# Arabidopsis thaliana RIDA, Reactive Intermediate Deaminase A, chloroplastic [Q94JQ4]

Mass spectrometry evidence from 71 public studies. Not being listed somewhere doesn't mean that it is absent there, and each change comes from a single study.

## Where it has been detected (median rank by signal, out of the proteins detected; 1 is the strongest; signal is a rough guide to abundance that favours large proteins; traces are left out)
seed; #190 of 7800 (1 study)
cell suspension culture; #350 of 4800 (1 study)
leaf epidermis (Arabidopsis thaliana with Fusarium graminearum); #320 of 3600 (1 study)
dry seed; #300 of 2800 (1 study)
whole plant; #380 of 4600 (5 studies, 70 to 600)
leaf epidermis; #370 of 3700 (1 study)
leaf; #300 of 2100 (17 studies, middle half 160 to 490)
seedling; #420 of 3900 (20 studies, middle half 280 to 730)
cultured cells; #480 of 3500 (3 studies, 270 to 500)
root; #580 of 4800 (7 studies, 140 to 1100)
shoot; #590 of 4100 (6 studies, 140 to 1200)
seedling (Arabidopsis thaliana with Actinacidiphila cocklensis); #560 of 2400 (1 study)
seedling (Arabidopsis thaliana with Actinacidiphila bryophytorum); #600 of 2400 (1 study)
rosette; #650 of 2500 (5 studies, 180 to 970)

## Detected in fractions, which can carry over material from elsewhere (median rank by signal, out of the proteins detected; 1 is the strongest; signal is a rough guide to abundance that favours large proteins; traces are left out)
leaf apoplast, apoplastic fluid (Arabidopsis thaliana with Albugo candida); #99 of 2000 (1 study)
leaf apoplast, apoplastic fluid (Arabidopsis thaliana with Albugo laibachii); #110 of 2000 (1 study)
leaf apoplast, apoplastic fluid; #120 of 1800 (1 study)
germinating seed, heat-stable proteome; #63 of 490 (1 study)
leaf, soluble fraction; #130 of 2000 (2 studies, 130 to 140)
seedling-fungus co-culture, culture medium (Arabidopsis thaliana with Trichoderma harzianum); #92 of 560 (1 study)
rosette, apoplast; #170 of 820 (1 study)
seedling, heat-stable proteome; #150 of 650 (1 study)
hypocotyl, cytosol; #330 of 2900 (1 study)
seed, monosomes; #580 of 6300 (1 study)
leaf, apoplastic fluid; #330 of 1300 (1 study)
leaf, chloroplasts; #340 of 1400 (1 study)
chloroplasts; #630 of 3700 (1 study)
root, plasma membrane; #1100 of 4800 (1 study)

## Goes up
low phosphate with jasmonic acid vs control medium, in chromatin-enriched fraction of 5-day-old etiolated Arabidopsis thaliana Col-0 seedling shoots: 6.1-fold (n=3)
imbibed (48 h) vs after-ripened seeds, monosomal fraction, in seeds of Arabidopsis thaliana accession Cvi-0: 4.2-fold (n=3)
Cvi-0 vs Col-0, imbibed seeds, monosomal fraction, in seeds of Arabidopsis thaliana accession Cvi-0 vs seeds of Arabidopsis thaliana accession Col-0: 3.4-fold (n=3)
nitrogen starvation vs control with nitrogen, in Arabidopsis thaliana Col-0 plants: 2.1-fold (n=4)
carbon starvation vs control with carbon, in atg8 nine-gene mutant, in Arabidopsis thaliana plants: 1.7-fold (n=4)

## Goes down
phosphate vs phosphate-starved, in Arabidopsis thaliana suspension cell cultures: 1.5-fold (n=4)

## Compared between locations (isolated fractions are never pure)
purified trichomes vs trichome-depleted leaf, in Arabidopsis thaliana: 4-fold lower (n=4)